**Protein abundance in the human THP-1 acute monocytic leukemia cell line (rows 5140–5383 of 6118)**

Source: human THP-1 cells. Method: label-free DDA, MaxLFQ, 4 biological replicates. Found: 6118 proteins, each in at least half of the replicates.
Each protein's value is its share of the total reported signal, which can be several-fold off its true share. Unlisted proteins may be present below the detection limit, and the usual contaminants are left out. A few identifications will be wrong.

5140. DnaJ homolog subfamily C member 15 (DNAJC15) [6.2 ppm]
5141. Chondroitin sulfate glucuronyltransferase (CHPF2) [6.2 ppm]
5142. Ubinuclein-1 (UBN1) [6.2 ppm]
5143. EEF1A lysine methyltransferase 1 (EEF1AKMT1) [6.2 ppm]
5144. BRCA1-A complex subunit RAP80 (UIMC1) [6.2 ppm]
5145. tRNA-splicing endonuclease subunit Sen2 (TSEN2) [6.2 ppm]
5146. Nucleotide triphosphate diphosphatase NUDT15 (NUDT15) [6.2 ppm]
5147. Importin-13 (IPO13) [6.2 ppm]
5148. Alpha-(1,3)-fucosyltransferase 4 (FUT4) [6.2 ppm]
5149. Rho guanine nucleotide exchange factor 10 (ARHGEF10) [6.2 ppm]
5150. Methylenetetrahydrofolate reductase (NADPH) (MTHFR) [6.2 ppm]
5151. HMG domain-containing protein 4 (HMGXB4) [6.1 ppm]
5152. Serine/threonine-protein phosphatase 6 regulatory ankyrin repeat subunit C (ANKRD52) [6.1 ppm]
5153. Sorting nexin-8 (SNX8) [6.1 ppm]
5154. Probable ATP-dependent RNA helicase DHX40 (DHX40) [6.1 ppm]
5155. Transcriptional adapter 3 (TADA3) [6.1 ppm]
5156. Cerebral cavernous malformations 2 protein (CCM2) [6.1 ppm]
5157. Serine/threonine-protein kinase 17B (STK17B) [6.1 ppm]
5158. Serine/threonine-protein kinase tousled-like 1 (TLK1) [6.1 ppm]
5159. Cytochrome P450 2S1 (CYP2S1) [6.1 ppm]
5160. Bridge-like lipid transfer protein family member 3B (BLTP3B) [6.1 ppm]
5161. Alpha/beta hydrolase domain-containing protein 17B (ABHD17B) [6.1 ppm]
5162. Syndetin (VPS50) [6.1 ppm]
5163. Galactosylgalactosylxylosylprotein 3-beta-glucuronosyltransferase 3 (B3GAT3) [6.1 ppm]
5164. E3 ubiquitin-protein ligase XIAP (XIAP) [6.1 ppm]
5165. DNA-directed RNA polymerases I, II, and III subunit RPABC4 (POLR2K) [6.1 ppm]
5166. F-box/LRR-repeat protein 18 (FBXL18) [6.1 ppm]
5167. Adenosine deaminase 2 (ADA2) [6.1 ppm]
5168. BEN domain-containing protein 3 (BEND3) [6.1 ppm]
5169. General transcription factor IIH subunit 3 (GTF2H3) [6.1 ppm]
5170. [Pyruvate dehydrogenase [acetyl-transferring]]-phosphatase 1, mitochondrial (PDP1) [6.1 ppm]
5171. Tropomodulin-1 (TMOD1) [6.1 ppm]
5172. Transforming growth factor-beta receptor-associated protein 1 (TGFBRAP1) [6.1 ppm]
5173. Macoilin (MACO1) [6.1 ppm]
5174. E3 ubiquitin-protein ligase RNF5 (RNF5) [6.1 ppm]
5175. Nuclear envelope pore membrane protein POM 121C (POM121C) [6.1 ppm]
5176. Zinc finger protein 800 (ZNF800) [6.1 ppm]
5177. HAUS augmin-like complex subunit 8 (HAUS8) [6 ppm]
5178. Myosin phosphatase Rho-interacting protein (MPRIP) [6 ppm]
5179. Non-receptor tyrosine-protein kinase TYK2 (TYK2) [6 ppm]
5180. Nucleolus and neural progenitor protein (NEPRO) [6 ppm]
5181. Small integral membrane protein 20 (SMIM20) [6 ppm]
5182. Serine protease 57 (PRSS57) [6 ppm]
5183. 40S small subunit processome assembly factor 1 (FSAF1) [6 ppm]
5184. Cell division cycle 7-related protein kinase (CDC7) [6 ppm]
5185. Zinc transporter ZIP3 (SLC39A3) [6 ppm]
5186. Putative RNA polymerase II subunit B1 CTD phosphatase RPAP2 (RPAP2) [6 ppm]
5187. Optineurin (OPTN) [6 ppm]
5188. Mitogen-activated protein kinase kinase kinase kinase 2 (MAP4K2) [6 ppm]
5189. von Hippel-Lindau disease tumor suppressor (VHL) [6 ppm]
5190. Prostaglandin F2 receptor negative regulator (PTGFRN) [6 ppm]
5191. RNA-binding protein 4B (RBM4B) [6 ppm]
5192. Midkine (MDK) [6 ppm]
5193. Growth arrest-specific protein 6 (GAS6) [5.9 ppm]
5194. CCAAT/enhancer-binding protein epsilon (CEBPE) [5.9 ppm]
5195. Methyl-CpG-binding protein 2 (MECP2) [5.9 ppm]
5196. Anthrax toxin receptor 2 (ANTXR2) [5.9 ppm]
5197. Vacuolar ATPase assembly protein VMA12 (VMA12) [5.9 ppm]
5198. Poly(A) polymerase gamma (PAPOLG) [5.9 ppm]
5199. Ubiquitin carboxyl-terminal hydrolase 1 (USP1) [5.9 ppm]
5200. Thromboxane-A synthase (TBXAS1) [5.9 ppm]
5201. Large ribosomal subunit protein bL35m (MRPL35) [5.9 ppm]
5202. Peptide deformylase, mitochondrial (PDF) [5.9 ppm]
5203. Endothelin-converting enzyme 2 (ECE2) [5.9 ppm]
5204. Type 1 phosphatidylinositol 4,5-bisphosphate 4-phosphatase (PIP4P1) [5.9 ppm]
5205. Protein CBFA2T3 (CBFA2T3) [5.9 ppm]
5206. GPN-loop GTPase 3 (GPN3) [5.9 ppm]
5207. Uncharacterized protein C19orf47 (C19orf47) [5.9 ppm]
5208. Large ribosomal subunit protein bL32m (MRPL32) [5.9 ppm]
5209. Metal cation symporter ZIP14 (SLC39A14) [5.9 ppm]
5210. N-lysine methyltransferase SMYD2 (SMYD2) [5.9 ppm]
5211. Docking protein 1 (DOK1) [5.9 ppm]
5212. Palmitoyltransferase ZDHHC5 (ZDHHC5) [5.9 ppm]
5213. ER membrane protein complex subunit 5 (MMGT1) [5.9 ppm]
5214. Zinc finger protein 292 (ZNF292) [5.8 ppm]
5215. Probable fibrosin-1 (FBRS) [5.8 ppm]
5216. Protein LLP homolog (LLPH) [5.8 ppm]
5217. Vacuolar fusion protein MON1 homolog B (MON1B) [5.8 ppm]
5218. Krueppel-like factor 16 (KLF16) [5.8 ppm]
5219. Bis(5'-adenosyl)-triphosphatase ENPP4 (ENPP4) [5.8 ppm]
5220. Protein-S-isoprenylcysteine O-methyltransferase (ICMT) [5.8 ppm]
5221. Cell division cycle-associated 7-like protein (CDCA7L) [5.8 ppm]
5222. Transcription initiation factor TFIID subunit 8 (TAF8) [5.8 ppm]
5223. Carboxypeptidase Q (CPQ) [5.8 ppm]
5224. E3 ubiquitin-protein ligase RNF138 (RNF138) [5.8 ppm]
5225. E3 ubiquitin-protein ligase ZNRF2 (ZNRF2) [5.8 ppm]
5226. Centrosomal protein of 135 kDa (CEP135) [5.8 ppm]
5227. UPF0538 protein C2orf76 (C2orf76) [5.8 ppm]
5228. Sphingosine-1-phosphate lyase 1 (SGPL1) [5.8 ppm]
5229. Myb-related protein B (MYBL2) [5.8 ppm]
5230. Thioredoxin-interacting protein (TXNIP) [5.8 ppm]
5231. Lethal(3)malignant brain tumor-like protein 3 (L3MBTL3) [5.8 ppm]
5232. EEF1A lysine methyltransferase 2 (EEF1AKMT2) [5.8 ppm]
5233. E3 ubiquitin-protein ligase AMFR (AMFR) [5.8 ppm]
5234. 6-phosphofructo-2-kinase/fructose-2,6-bisphosphatase 4 (PFKFB4) [5.8 ppm]
5235. Flt3-interacting zinc finger protein 1 (FIZ1) [5.8 ppm]
5236. Protein THEMIS2 (THEMIS2) [5.8 ppm]
5237. Adenylyltransferase and sulfurtransferase MOCS3 (MOCS3) [5.8 ppm]
5238. Transmembrane protein 161A (TMEM161A) [5.8 ppm]
5239. PALM2-AKAP2 fusion protein (PALM2AKAP2) [5.8 ppm]
5240. DNA (cytosine-5)-methyltransferase 3B (DNMT3B) [5.8 ppm]
5241. BSD domain-containing protein 1 (BSDC1) [5.8 ppm]
5242. Ras-related protein Rab-20 (RAB20) [5.7 ppm]
5243. Kinetochore-associated protein NSL1 homolog (NSL1) [5.7 ppm]
5244. Beta-1,3-glucosyltransferase (B3GLCT) [5.7 ppm]
5245. Calcium/calmodulin-dependent protein kinase kinase 2 (CAMKK2) [5.7 ppm]
5246. Male-specific lethal 1 homolog (MSL1) [5.7 ppm]
5247. GPI-anchor transamidase component PIGU (PIGU) [5.7 ppm]
5248. Dedicator of cytokinesis protein 5 (DOCK5) [5.7 ppm]
5249. Rho guanine nucleotide exchange factor 40 (ARHGEF40) [5.7 ppm]
5250. Arylamine N-acetyltransferase 1 (NAT1) [5.7 ppm]
5251. Trinucleotide repeat-containing gene 6B protein (TNRC6B) [5.7 ppm]
5252. Fanconi anemia group J protein (BRIP1) [5.7 ppm]
5253. CCAAT/enhancer-binding protein delta (CEBPD) [5.7 ppm]
5254. Non-structural maintenance of chromosomes element 4 homolog A (NSMCE4A) [5.7 ppm]
5255. Protein EFR3 homolog A (EFR3A) [5.7 ppm]
5256. Ras-related protein Rab-33A (RAB33A) [5.7 ppm]
5257. AP-1 complex subunit gamma-like 2 (AP1G2) [5.7 ppm]
5258. Nidogen-1 (NID1) [5.7 ppm]
5259. E3 SUMO-protein ligase PIAS4 (PIAS4) [5.7 ppm]
5260. High mobility group nucleosome-binding domain-containing protein 4 (HMGN4) [5.7 ppm]
5261. Caspase recruitment domain-containing protein 16 (CARD16) [5.7 ppm]
5262. Axin interactor, dorsalization-associated protein (AIDA) [5.7 ppm]
5263. Atypical kinase COQ8B, mitochondrial (COQ8B) [5.7 ppm]
5264. F-BAR domain only protein 1 (FCHO1) [5.7 ppm]
5265. Protein ARK2N (ARK2N) [5.7 ppm]
5266. NFX1-type zinc finger-containing protein 1 (ZNFX1) [5.7 ppm]
5267. Transmembrane protein 179B (TMEM179B) [5.7 ppm]
5268. TCF3 fusion partner (TFPT) [5.7 ppm]
5269. NEDD4-binding protein 1 (N4BP1) [5.7 ppm]
5270. Probable E3 ubiquitin-protein ligase HECTD4 (HECTD4) [5.7 ppm]
5271. ADP-ribosylation factor-like protein 11 (ARL11) [5.6 ppm]
5272. Serine/threonine-protein kinase Sgk3 (SGK3) [5.6 ppm]
5273. ADP-ribosylation factor-like protein 8A (ARL8A) [5.6 ppm]
5274. Sulfhydryl oxidase 1 (QSOX1) [5.6 ppm]
5275. Tetratricopeptide repeat protein 33 (TTC33) [5.6 ppm]
5276. Holliday junction recognition protein (HJURP) [5.6 ppm]
5277. WD repeat, SAM and U-box domain-containing protein 1 (WDSUB1) [5.6 ppm]
5278. CREB-regulated transcription coactivator 2 (CRTC2) [5.6 ppm]
5279. Sorting nexin-11 (SNX11) [5.6 ppm]
5280. Cotranscriptional regulator ARB2A (ARB2A) [5.6 ppm]
5281. Pyridine nucleotide-disulfide oxidoreductase domain-containing protein 1 (PYROXD1) [5.6 ppm]
5282. Zinc finger and BTB domain-containing protein 7B (ZBTB7B) [5.6 ppm]
5283. Zinc finger protein with KRAB and SCAN domains 8 (ZKSCAN8) [5.6 ppm]
5284. Antileukoproteinase (SLPI) [5.6 ppm]
5285. Multidrug resistance-associated protein 1 (ABCC1) [5.6 ppm]
5286. Solute carrier family 12 member 9 (SLC12A9) [5.6 ppm]
5287. Solute carrier family 15 member 4 (SLC15A4) [5.6 ppm]
5288. G1/S-specific cyclin-D3 (CCND3) [5.6 ppm]
5289. Solute carrier family 67 member A1 (SLC67A1) [5.6 ppm]
5290. Cytoplasmic tRNA 2-thiolation protein 1 (CTU1) [5.5 ppm]
5291. S-adenosyl-L-methionine-dependent tRNA 4-demethylwyosine synthase TYW1 (TYW1/TYW1B) [5.5 ppm]
5292. Putative ATP-dependent RNA helicase DHX57 (DHX57) [5.5 ppm]
5293. Mitochondrial basic amino acids transporter (SLC25A29) [5.5 ppm]
5294. Transcription cofactor vestigial-like protein 4 (VGLL4) [5.5 ppm]
5295. Ras-related protein Rab-2B (RAB2B) [5.5 ppm]
5296. Cellular tumor antigen p53 (TP53) [5.5 ppm]
5297. 52 kDa repressor of the inhibitor of the protein kinase (THAP12) [5.5 ppm]
5298. Di-N-acetylchitobiase (CTBS) [5.5 ppm]
5299. Biogenesis of lysosome-related organelles complex 1 subunit 2 (BLOC1S2) [5.5 ppm]
5300. Filamin-C (FLNC) [5.5 ppm]
5301. Protein GPR107 (GPR107) [5.5 ppm]
5302. Peroxisomal membrane protein PEX16 (PEX16) [5.5 ppm]
5303. Cip1-interacting zinc finger protein (CIZ1) [5.5 ppm]
5304. Histone acetyltransferase KAT5 (KAT5) [5.5 ppm]
5305. Lysine-specific demethylase 2B (KDM2B) [5.5 ppm]
5306. Fanconi anemia core complex-associated protein 100 (FAAP100) [5.5 ppm]
5307. Polycomb group RING finger protein 6 (PCGF6) [5.5 ppm]
5308. Nuclear receptor subfamily 2 group C member 2 (NR2C2) [5.5 ppm]
5309. Endothelin-converting enzyme 1 (ECE1) [5.5 ppm]
5310. BTB/POZ domain-containing protein KCTD15 (KCTD15) [5.5 ppm]
5311. Nesprin-2 (SYNE2) [5.5 ppm]
5312. PRKR-interacting protein 1 (PRKRIP1) [5.5 ppm]
5313. Tax1-binding protein 3 (TAX1BP3) [5.5 ppm]
5314. NHL repeat-containing protein 3 (NHLRC3) [5.5 ppm]
5315. Transcriptional repressor NF-X1 (NFX1) [5.4 ppm]
5316. Sialate O-acetylesterase (SIAE) [5.4 ppm]
5317. Protein arginine N-methyltransferase 7 (PRMT7) [5.4 ppm]
5318. Serine/threonine-protein kinase Nek3 (NEK3) [5.4 ppm]
5319. CCR4-NOT transcription complex subunit 8 (CNOT8) [5.4 ppm]
5320. Tudor domain-containing protein 3 (TDRD3) [5.4 ppm]
5321. B-cell CLL/lymphoma 7 protein family member A (BCL7A) [5.4 ppm]
5322. Schlafen family member 13 (SLFN13) [5.4 ppm]
5323. Transport and Golgi organization protein 6 homolog (TANGO6) [5.4 ppm]
5324. Triacylglycerol hydrolase DDHD2 (DDHD2) [5.4 ppm]
5325. Pseudouridine-5'-phosphatase (PUDP) [5.4 ppm]
5326. Dysbindin (DTNBP1) [5.4 ppm]
5327. Serine/threonine-protein phosphatase 2A 55 kDa regulatory subunit B delta isoform (PPP2R2D) [5.4 ppm]
5328. Mitogen-activated protein kinase 8 (MAPK8/MAPK10) [5.4 ppm]
5329. Gem-associated protein 6 (GEMIN6) [5.4 ppm]
5330. Sodium-dependent multivitamin transporter (SLC5A6) [5.4 ppm]
5331. H/ACA ribonucleoprotein complex non-core subunit NAF1 (NAF1) [5.4 ppm]
5332. DENN domain-containing protein 4C (DENND4C) [5.4 ppm]
5333. Calcium-binding and coiled-coil domain-containing protein 1 (CALCOCO1) [5.4 ppm]
5334. Mitochondrial fission regulator 1-like (MTFR1L) [5.4 ppm]
5335. Endonuclease G, mitochondrial (ENDOG) [5.4 ppm]
5336. MTOR-associated protein MEAK7 (MEAK7) [5.4 ppm]
5337. Ribonuclease P protein subunit p29 (POP4) [5.4 ppm]
5338. Calcium uptake protein 1, mitochondrial (MICU1) [5.4 ppm]
5339. Alpha-mannosidase 2x (MAN2A2) [5.4 ppm]
5340. Mitochondrial import receptor subunit TOM6 homolog (TOMM6) [5.4 ppm]
5341. Non-homologous end-joining factor 1 (NHEJ1) [5.3 ppm]
5342. Cytoplasmic tRNA 2-thiolation protein 2 (CTU2) [5.3 ppm]
5343. KAT8 regulatory NSL complex subunit 1 (KANSL1) [5.3 ppm]
5344. Phosphopantothenoylcysteine decarboxylase (PPCDC) [5.3 ppm]
5345. Checkpoint protein HUS1 (HUS1) [5.3 ppm]
5346. Oxidation resistance protein 1 (OXR1) [5.3 ppm]
5347. Roquin-1 (RC3H1) [5.3 ppm]
5348. Lysosomal phospholipase A and acyltransferase (PLA2G15) [5.3 ppm]
5349. Four and a half LIM domains protein 1 (FHL1) [5.3 ppm]
5350. Alpha-1,2-mannosyltransferase ALG9 (ALG9) [5.3 ppm]
5351. 3-keto-steroid reductase/17-beta-hydroxysteroid dehydrogenase 7 (HSD17B7) [5.3 ppm]
5352. Zinc finger protein 185 (ZNF185) [5.3 ppm]
5353. Transmembrane protein 59 (TMEM59) [5.3 ppm]
5354. Haloacid dehalogenase-like hydrolase domain-containing protein 3 (HDHD3) [5.3 ppm]
5355. Geminin (GMNN) [5.3 ppm]
5356. Sodium/potassium-transporting ATPase subunit beta-1 (ATP1B1) [5.2 ppm]
5357. Ceramide synthase 1 (CERS1) [5.2 ppm]
5358. 11-beta-hydroxysteroid dehydrogenase 1 (HSD11B1) [5.2 ppm]
5359. TNFAIP3-interacting protein 1 (TNIP1) [5.2 ppm]
5360. Bridge-like lipid transfer protein family member 2 (BLTP2) [5.2 ppm]
5361. E3 ubiquitin-protein ligase PPP1R11 (PPP1R11) [5.2 ppm]
5362. Methionine aminopeptidase 1D, mitochondrial (METAP1D) [5.2 ppm]
5363. Leucine-rich repeat-containing protein 42 (LRRC42) [5.2 ppm]
5364. BET1 homolog (BET1) [5.2 ppm]
5365. Nuclear prelamin A recognition factor (NARF) [5.2 ppm]
5366. Leucine-rich repeat-containing protein 20 (LRRC20) [5.2 ppm]
5367. Abnormal spindle-like microcephaly-associated protein (ASPM) [5.2 ppm]
5368. Folylpolyglutamate synthase, mitochondrial (FPGS) [5.2 ppm]
5369. Transcription initiation factor IIA subunit 1 (GTF2A1) [5.2 ppm]
5370. Polyhomeotic-like protein 3 (PHC3) [5.2 ppm]
5371. GDP-fucose protein O-fucosyltransferase 2 (POFUT2) [5.2 ppm]
5372. Probable N-acetyltransferase 14 (NAT14) [5.2 ppm]
5373. Beta-1,3-galactosyltransferase 6 (B3GALT6) [5.2 ppm]
5374. Metaxin-3 (MTX3) [5.1 ppm]
5375. UPF0235 protein C15orf40 (C15orf40) [5.1 ppm]
5376. FAD-linked sulfhydryl oxidase ALR (GFER) [5.1 ppm]
5377. Cyclin-D1-binding protein 1 (CCNDBP1) [5.1 ppm]
5378. RUS family member 1 (RUSF1) [5.1 ppm]
5379. Hamartin (TSC1) [5.1 ppm]
5380. KAT8 regulatory NSL complex subunit 2 (KANSL2) [5.1 ppm]
5381. tRNA-uridine aminocarboxypropyltransferase 2 (DTWD2) [5.1 ppm]
5382. Mitochondrial fission regulator 2 (MTFR2) [5.1 ppm]
5383. CWF19-like protein 2 (CWF19L2) [5.1 ppm]